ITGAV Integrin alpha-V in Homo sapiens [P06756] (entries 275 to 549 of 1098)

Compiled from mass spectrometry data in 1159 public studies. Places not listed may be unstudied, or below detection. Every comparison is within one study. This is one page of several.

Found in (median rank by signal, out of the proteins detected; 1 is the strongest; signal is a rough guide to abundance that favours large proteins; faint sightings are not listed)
- limbal epithelial stem cells | rank 1000 of 4100 (1 study)
- articular chondrocytes | rank 1300 of 7200 (1 study)
- hippocampal graft (Homo sapiens with Mus musculus) | rank 1400 of 7600 (1 study)
- SK-N-SH cells (Homo sapiens with West Nile virus) | rank 900 of 3200 (1 study)
- AsPC-1 cells | rank 1000 of 4000 (3 studies, 660 to 2500)
- OVCAR-3 cells | rank 1400 of 7300 (3 studies, 690 to 1700)
- glioblastoma stem cells | rank 860 of 2900 (2 studies, 410 to 1300)
- bone marrow mesenchymal progenitor cells | rank 940 of 3500 (1 study)
- Huh7 cells (Homo sapiens with Poliovirus) | rank 680 of 1800 (1 study)
- SW1990 cells | rank 1400 of 7000 (1 study)
- medulla-derived Silk-Ovarioids | rank 390 of 580 (1 study)
- LPS141 cells | rank 1300 of 6600 (1 study)
- ovarian tumor | rank 1400 of 7300 (3 studies, 1100 to 2200)
- SUM159PT cells | rank 1200 of 5600 (6 studies, 400 to 4300)
- Caki-1 cells | rank 760 of 2200 (3 studies, 600 to 960)
- BT-549 cells | rank 1300 of 5900 (4 studies, 700 to 2800)
- lung tumor | rank 1100 of 4700 (5 studies, 310 to 2400)
- umbilical vein endothelial cells | rank 1100 of 4100 (6 studies, 830 to 1400)
- circulating osteoprogenitor cells | rank 880 of 2900 (1 study)
- mural thrombus | rank 690 of 1700 (1 study)
- stem cell-derived cardiomyocyte aggregates | rank 1000 of 4000 (1 study)
- hTERT-BJ-5ta fibroblasts | rank 800 of 2300 (1 study)
- OECM-1 cells | rank 1400 of 6700 (1 study)
- cardiac organoids | rank 1200 of 5200 (2 studies, 1000 to 1400)
- ACHN cells | rank 980 of 3400 (1 study)
- BeWo b30 cells | rank 1100 of 4000 (1 study)
- CFPAC-1 cells | rank 780 of 2200 (2 studies, 760 to 800)
- left atrium | rank 1200 of 5300 (1 study)
- HGEK-16 gingival keratinocytes (Homo sapiens with Aggregatibacter actinomycetemcomitans) | rank 970 of 3300 (1 study)
- nucleus pulposus | rank 490 of 830 (1 study)
- CuFi-5 cells | rank 1000 of 3700 (1 study)
- HGEK-16 gingival keratinocytes (Homo sapiens with Aggregatibacter aphrophilus) | rank 980 of 3300 (1 study)
- kidney cortex | rank 1200 of 4600 (2 studies)
- SK-N-SH cells (Homo sapiens with Japanese encephalitis virus) | rank 970 of 3200 (1 study)
- urothelial tumoroids | rank 1100 of 3800 (1 study)
- meibomian gland carcinoma cells | rank 1000 of 3800 (1 study)
- neural stem cells | rank 1600 of 8400 (2 studies, 1400 to 1800)
- HPAF-II cells | rank 900 of 2700 (3 studies, 790 to 1000)
- metastatic tumor | rank 790 of 2100 (1 study)
- microglia | rank 1500 of 7200 (1 study)
- LGG275 astrocytoma cells | rank 1300 of 5300 (1 study)
- paraganglioma | rank 1000 of 3500 (1 study)
- hepatocyte-like cells | rank 990 of 3300 (1 study)
- pancreatic stellate cells | rank 1100 of 4200 (1 study)
- 451Lu cells | rank 1100 of 4000 (1 study)
- LN-229 cells | rank 930 of 2900 (1 study)
- HBEC3-KT cells | rank 1200 of 4600 (1 study)
- brain | rank 1200 of 4700 (5 studies, 710 to 2000)
- RD cells (Homo sapiens with Enterovirus A71) | rank 900 of 2600 (1 study)
- oral squamous cell carcinoma | rank 1200 of 4600 (1 study)
- WI-38 cells | rank 890 of 2500 (1 study)
- Caco-2 cells | rank 1300 of 5200 (3 studies, 860 to 3000)
- MDA-MB-415 cells | rank 1100 of 4000 (1 study)
- prostate cancer cells | rank 1500 of 7100 (3 studies, 1200 to 2200)
- ovary | rank 1100 of 3600 (2 studies, 920 to 1200)
- U2OS cells | rank 1300 of 5000 (19 studies, middle half 760 to 1800)
- JHOC-5 cells | rank 1500 of 6900 (2 studies, 1100 to 1900)
- Huh7 cells (Homo sapiens with Severe acute respiratory syndrome coronavirus 2) | rank 1400 of 5900 (2 studies, 1200 to 1600)
- KYSE-270 cells | rank 1600 of 8300 (1 study)
- testis | rank 1400 of 5700 (1 study)
- BT40 cells | rank 1200 of 4600 (1 study)
- pancreatic neuroendocrine neoplasm | rank 1500 of 7000 (1 study)
- medulloblastoma tumor | rank 1700 of 8300 (1 study)
- NB1 cells | rank 1700 of 8300 (2 studies, 1300 to 2100)
- HGEK-16 gingival keratinocytes | rank 1000 of 3100 (1 study)
- menstrual blood-derived mesenchymal stem cells | rank 660 of 1300 (1 study)
- RERF-LC-KJ cells | rank 1100 of 3300 (1 study)
- epithelium overlying fibroblastic foci | rank 940 of 2500 (1 study)
- LS180 cells | rank 2000 of 11000 (1 study)
- HFF-1 cells | rank 1300 of 4700 (4 studies, 830 to 1500)
- skin | rank 1100 of 3700 (7 studies, 960 to 2800)
- sonicate fluid | rank 980 of 2700 (1 study)
- TT cells | rank 1700 of 8100 (1 study)
- gastric tumor stroma | rank 740 of 1500 (1 study)
- olfactory bulb | rank 1000 of 3000 (2 studies, 970 to 1100)
- HT-29 cells | rank 1600 of 7500 (5 studies, 600 to 2200)
- GSC456 glioblastoma stem cells | rank 1600 of 7000 (1 study)
- granulosa cells | rank 1200 of 4000 (4 studies, 1100 to 1300)
- prostate tumor orthograft (Homo sapiens with Mus musculus) | rank 1000 of 3000 (1 study)
- intrahepatic cholangiocarcinoma cell lines | rank 990 of 2700 (1 study)
- DLD-1 cells | rank 1400 of 5200 (6 studies, 970 to 2700)
- breast tumor | rank 1200 of 4100 (7 studies, 1000 to 2100)
- Huh7 cells (Homo sapiens with Dengue virus) | rank 830 of 1800 (1 study)
- PSN1 cells | rank 1800 of 8900 (1 study)
- hCMEC/D3 cells | rank 1400 of 5500 (2 studies, 310 to 2600)
- head and neck squamous cell carcinoma tumor | rank 1900 of 9200 (1 study)
- HGEK-16 gingival keratinocytes (Homo sapiens with Aggregatibacter aphrophilus with Aggregatibacter actinomycetemcomitans) | rank 1100 of 3300 (1 study)
- LS1034 cells | rank 1800 of 7900 (1 study)
- SUIT-2 cells | rank 950 of 2300 (2 studies, 920 to 980)
- tumor-associated macrophages | rank 1400 of 4700 (2 studies)
- right atrium | rank 1500 of 5200 (2 studies, 1400 to 1500)
- gastric cancer cell lines | rank 1700 of 7500 (1 study)
- cerebral cortex | rank 1500 of 5500 (4 studies, 1300 to 1800)
- liver metastasis | rank 1700 of 7000 (1 study)
- SCC61 cells | rank 1200 of 3300 (1 study)
- monocyte-derived macrophages | rank 1500 of 5700 (6 studies, 740 to 2000)
- SCaBER cells | rank 1500 of 5400 (1 study)
- HFF-1 cells (Homo sapiens with Monkeypox virus) | rank 1100 of 3000 (1 study)
- kidney | rank 1200 of 3600 (6 studies, 810 to 1600)
- LNCaP AI cells | rank 1700 of 6700 (1 study)
- melanoma | rank 1800 of 7300 (3 studies, 1600 to 2300)
- Panc 10.05 cells | rank 1500 of 5500 (1 study)
- VCaP cells | rank 1700 of 7100 (1 study)
- EA.hy926 cells | rank 1800 of 7900 (2 studies, 1700 to 1900)
- UPMD2 cells | rank 1200 of 3200 (1 study)
- platelets | rank 1200 of 3300 (6 studies, 720 to 2300)
- Caco-2 cells (Homo sapiens with Severe acute respiratory syndrome coronavirus 2) | rank 1500 of 5100 (4 studies, 740 to 3000)
- MDA-MB-231-LM2 cells | rank 1600 of 5600 (1 study)
- QH cells | rank 1200 of 3500 (1 study)
- A431 cells | rank 1900 of 7900 (3 studies, 1500 to 3200)
- colon | rank 1400 of 4400 (7 studies, 450 to 2300)
- oral squamous cell carcinoma tissue | rank 870 of 1700 (1 study)
- gastric tumor tissue | rank 810 of 1500 (1 study)
- lung | rank 1200 of 3400 (9 studies, middle half 850 to 1600)
- cultured breast cell line | rank 1800 of 6900 (1 study)
- HaCaT cells (Homo sapiens with Human alphaherpesvirus 1) | rank 1600 of 5800 (1 study)
- SK-N-BE(2) cells | rank 1700 of 6800 (2 studies, 1200 to 2300)
- LX-2 cells | rank 1800 of 7300 (2 studies, 1300 to 2400)
- 1411H cells | rank 970 of 2100 (1 study)
- cytotrophoblast progenitor cells | rank 1200 of 2900 (1 study)
- olfactory mucosa | rank 1200 of 3300 (1 study)
- 92-1 cells | rank 1200 of 2900 (1 study)
- iPSC-derived macrophages | rank 1400 of 4500 (4 studies, 1100 to 2100)
- H4 neuroglioma cells | rank 1300 of 3500 (1 study)
- JSQ-3 cells | rank 1200 of 3300 (1 study)
- left ventricle | rank 1500 of 5000 (5 studies, 1400 to 1900)
- urinary bladder | rank 1500 of 4600 (1 study)
- kidney organoids | rank 1300 of 3800 (2 studies, 1200 to 1500)
- cultured cancer cells | rank 2000 of 8300 (1 study)
- colon organoids | rank 1600 of 5400 (2 studies, 480 to 2700)
- white matter | rank 1600 of 5200 (2 studies, 1000 to 2200)
- EBC-1 cells | rank 1500 of 5000 (2 studies, 540 to 2600)
- ileum | rank 1300 of 3500 (1 study)
- T24 cells | rank 1900 of 7700 (2 studies, 1700 to 2200)
- ECRF24 cells | rank 1300 of 3300 (1 study)
- SNU-387 cells | rank 1800 of 6300 (2 studies, 1600 to 1900)
- diffuse intrinsic pontine glioma cells | rank 1300 of 3300 (1 study)
- EGI-1 cells | rank 1700 of 5800 (1 study)
- NCI-H1650 cells | rank 1300 of 3300 (1 study)
- embryonic stem cells | rank 1900 of 7200 (5 studies, 1300 to 3800)
- GP2d cells | rank 1800 of 6200 (1 study)
- SNU-C5 cells (Homo sapiens with Escherichia coli) | rank 2200 of 9100 (1 study)
- SCC13 cells | rank 1500 of 4400 (1 study)
- hippocampus | rank 1500 of 4200 (3 studies, 1500 to 2000)
- intestine | rank 1100 of 2400 (2 studies)
- N/TERT keratinocytes | rank 1600 of 4700 (1 study)
- COR-L24 cells | rank 2100 of 8500 (1 study)
- temporal cortex | rank 1600 of 4800 (2 studies, 1200 to 1900)
- Huh7 cells (Homo sapiens with Zika virus) | rank 980 of 1800 (1 study)
- NIH:OVCAR-3 cells | rank 1600 of 4900 (1 study)
- HCC1937 cells | rank 1500 of 4100 (1 study)
- SNU-C5 cells | rank 2100 of 8000 (1 study)
- teratoma | rank 1400 of 3400 (1 study)
- THP-1 macrophages | rank 1700 of 5200 (8 studies, middle half 940 to 2000)
- OVCAR-8 cells | rank 1900 of 6300 (2 studies, 980 to 2700)
- A549-ACE2 cells (Homo sapiens with Severe acute respiratory syndrome-related coronavirus) | rank 1800 of 5700 (1 study)
- skin tumor | rank 1900 of 6500 (1 study)
- MCF-7 cells | rank 1700 of 5400 (25 studies, middle half 1400 to 2000)
- brainstem | rank 1500 of 4000 (1 study)
- epidermis | rank 1100 of 2300 (3 studies, 1000 to 1700)
- visceral adipose tissue | rank 1100 of 2400 (2 studies, 1100 to 1200)
- MCF10A cells | rank 1800 of 5600 (9 studies, middle half 1300 to 2000)
- IMR-90 cells | rank 2000 of 7500 (1 study)
- muscle-tendon tissue | rank 1300 of 3000 (1 study)
- colon mucosa | rank 1500 of 3700 (4 studies, 880 to 1700)
- NCI-H2030 cells | rank 1800 of 5600 (2 studies, 1300 to 2300)
- H441 cells | rank 2100 of 7600 (3 studies, 1200 to 2600)
- intracellular in epithelial cells (Pseudomonas aeruginosa with Homo sapiens) | rank 1600 of 4200 (1 study)
- LP-1 cells | rank 2200 of 8100 (1 study)
- epidermal keratinocytes | rank 1400 of 3400 (2 studies, 470 to 2300)
- medulloblastoma | rank 2100 of 7700 (2 studies, 1600 to 2700)
- RD cells | rank 2100 of 7700 (2 studies, 1300 to 2900)
- IGROV1 cells | rank 1800 of 5200 (1 study)
- hESC-derived organoids | rank 2100 of 7200 (1 study)
- choroid plexus organoids | rank 1900 of 6300 (1 study)
- pancreas | rank 1900 of 6200 (3 studies, 1400 to 2000)
- hepatic progenitor cells | rank 1400 of 3400 (1 study)
- myocardium | rank 1900 of 6000 (1 study)
- perirhinal cortex | rank 1700 of 4900 (1 study)
- esophagus | rank 1700 of 4600 (4 studies, 980 to 2200)
- SUIT-2.028 cells | rank 1000 of 1700 (1 study)
- HaCaT cells | rank 2100 of 7100 (4 studies, 1500 to 2700)
- entorhinal cortex | rank 1700 of 4800 (1 study)
- cortical organoids | rank 1700 of 4900 (3 studies, 950 to 1800)
- hepatocyte spheroids | rank 1400 of 3100 (2 studies, 960 to 1800)
- induced pluripotent stem cells | rank 2200 of 7500 (16 studies, middle half 1700 to 2500)
- OE33 cells | rank 1700 of 4600 (2 studies, 1600 to 1800)
- SK-HEP-1 cells | rank 1500 of 3600 (1 study)
- SK-MEL-2 cells | rank 2000 of 6600 (1 study)
- A375 cells | rank 1900 of 5900 (14 studies, middle half 1000 to 2300)
- Hs 766T cells | rank 1200 of 2400 (2 studies, 1200 to 1300)
- HMy2.C1R cells | rank 2300 of 7700 (1 study)
- HCT-15 cells | rank 2000 of 5900 (2 studies, 1800 to 2200)
- HepG2 cells | rank 2000 of 5800 (21 studies, middle half 1600 to 2600)
- SK-BR-3 cells | rank 2000 of 5700 (2 studies, 1200 to 2700)
- pancreatic islets | rank 1800 of 4700 (3 studies, 730 to 1900)
- MDA-MB-231 cells | rank 1900 of 5100 (27 studies, middle half 1300 to 2300)
- nasal epithelium ALI culture (Homo sapiens with Severe acute respiratory syndrome coronavirus 2) | rank 1700 of 4300 (1 study)
- anus | rank 1300 of 2600 (1 study)
- premotor cortex | rank 1600 of 3700 (1 study)
- macrophages | rank 1700 of 3900 (1 study)
- T47D cells | rank 1900 of 5200 (6 studies, 1600 to 3600)
- pancreatic ductal adenocarcinoma xenograft (Homo sapiens with Mus musculus) | rank 1400 of 2800 (1 study)
- trophectoderm-like cells | rank 2500 of 8600 (1 study)
- CA1 region of hippocampus | rank 2000 of 5300 (1 study)
- colorectal tumor | rank 1700 of 4000 (5 studies, 1500 to 1900)
- nasal epithelium ALI culture | rank 1800 of 4300 (1 study)
- enteroids | rank 2200 of 6300 (1 study)
- left ventricle myocardium | rank 1400 of 2700 (2 studies, 1200 to 1700)
- SW480 cells | rank 2300 of 6900 (7 studies, 1800 to 3100)
- motor cortex | rank 1500 of 3000 (1 study)
- iPSC-derived dopaminergic neurons | rank 2600 of 8800 (1 study)
- placenta | rank 1100 of 1600 (3 studies, 880 to 1600)
- MelJuSo cells | rank 2000 of 5000 (2 studies, 1700 to 2200)
- KM12L4a cells | rank 2100 of 5600 (1 study)
- heart | rank 1800 of 4200 (3 studies, 1200 to 2000)
- transplanted colon organoids | rank 1900 of 4700 (1 study)
- OPM-2 cells | rank 2500 of 8100 (1 study)
- trigeminal ganglion | rank 1300 of 2300 (1 study)
- pancreatic stroma | rank 1300 of 2000 (1 study)
- 22Rv1 cells | rank 2100 of 5600 (6 studies, 1200 to 3300)
- skull | rank 1800 of 4200 (2 studies, 960 to 2700)
- cerebral organoids | rank 2200 of 6100 (7 studies, 730 to 3800)
- differentiated neurons | rank 1600 of 3200 (1 study)
- patient-derived tumoroids | rank 2300 of 6600 (1 study)
- cerebellum | rank 1800 of 3700 (5 studies, 770 to 2300)
- liver | rank 2000 of 4900 (12 studies, middle half 1700 to 2500)
- tumor pericytes | rank 2200 of 5600 (1 study)
- NCI-H292 cells | rank 1300 of 2000 (1 study)
- temporal lobe | rank 1800 of 3800 (1 study)
- NCI-H1975 cells | rank 2100 of 5500 (2 studies, 1500 to 2800)
- anterior lens capsule | rank 2200 of 5500 (1 study)
- Mast97 cells | rank 2700 of 8700 (1 study)
- glioblastoma tumor | rank 1600 of 3100 (1 study)
- 293T cells | rank 2600 of 7600 (1 study)
- ChiPS4 cells | rank 1800 of 3900 (1 study)
- DU145 cells | rank 2300 of 6200 (2 studies, 2200 to 2400)
- substantia nigra | rank 2100 of 5000 (2 studies, 2000 to 2200)
- UM-UC-3 cells | rank 1900 of 4100 (2 studies, 1700 to 2200)
- bronchoalveolar lavage fluid | rank 2000 of 4600 (1 study)
- A1847 cells | rank 2000 of 4400 (1 study)
- HEL92.1.7 cells | rank 2300 of 5800 (1 study)
- 293T cells (Homo sapiens with Severe acute respiratory syndrome coronavirus 2) | rank 2600 of 7600 (1 study)
- MCF7-TR cells | rank 1700 of 3100 (1 study)
- PL45 cells | rank 1500 of 2500 (1 study)
- A673 cells | rank 2300 of 5900 (2 studies, 2100 to 2500)
- H1299 cells | rank 2600 of 7300 (3 studies, 2000 to 3500)
- trophoblast stem cells | rank 2200 of 5200 (2 studies, 1800 to 2600)
- WM-266-4 cells | rank 1500 of 2500 (1 study)
- AC16 cells | rank 2400 of 6500 (2 studies, 1900 to 2900)
- right atrial appendage | rank 1900 of 3900 (1 study)
- NLF cells | rank 1800 of 3600 (1 study)
- patient-derived glioblastoma cells | rank 2000 of 4100 (1 study)
- HCT116 cells | rank 2400 of 6000 (24 studies, middle half 1800 to 2900)
- Huh1 cells | rank 2400 of 5900 (2 studies, 950 to 3800)
- iPS cells | rank 2600 of 7100 (2 studies, 2400 to 2800)
- iPSC-derived podocytes | rank 1800 of 3400 (1 study)
- SCC-25 cells | rank 1800 of 3300 (1 study)
- parietal cortex | rank 1900 of 3700 (1 study)
- interventricular septum | rank 2300 of 5400 (1 study)
- ABC-1 cells | rank 1800 of 3300 (1 study)
- SW1463 cells | rank 2900 of 8600 (1 study)
- melanoma tumor | rank 1700 of 2700 (1 study)
- HMEC-1 cells | rank 1800 of 3300 (1 study)
- PC-3 cells | rank 2600 of 6400 (9 studies, middle half 2000 to 3600)
- mammary xenograft tumor (Homo sapiens with Mus musculus) | rank 2900 of 8100 (1 study)
- tonsil | rank 2300 of 5000 (1 study)
- PNT1A cells | rank 2300 of 5300 (1 study)
- soleus muscle | rank 2500 of 5800 (1 study)
- HepaRG cells | rank 1600 of 2300 (2 studies, 1400 to 1700)
- K029A cells | rank 2600 of 6600 (1 study)
- prostate cancer organoids | rank 2700 of 7100 (1 study)
- WPMY-1 cells | rank 1800 of 3100 (1 study)
- intestinal epithelial cell monolayers | rank 2400 of 5500 (1 study)
- HT-1080 cells | rank 2300 of 5000 (5 studies, 590 to 3000)